## TGGT1_290160 – putative sortilin, Toxoplasma gondii [S7UPZ2]

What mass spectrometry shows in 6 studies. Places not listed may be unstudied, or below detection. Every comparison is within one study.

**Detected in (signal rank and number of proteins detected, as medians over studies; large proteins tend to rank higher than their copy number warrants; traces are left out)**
- tachyzoites: no. 340 of 4400 (3 studies, 220 to 420)
- cultured cells: no. 280 of 2600 (1 study)

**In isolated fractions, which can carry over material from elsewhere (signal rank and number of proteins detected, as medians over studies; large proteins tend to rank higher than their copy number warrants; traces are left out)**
- tachyzoites, cytoskeleton: no. 260 of 980 (1 study)

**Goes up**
- Toxoplasma gondii infection vs uninfected — cultured human cells — quantified only in infected (n=6)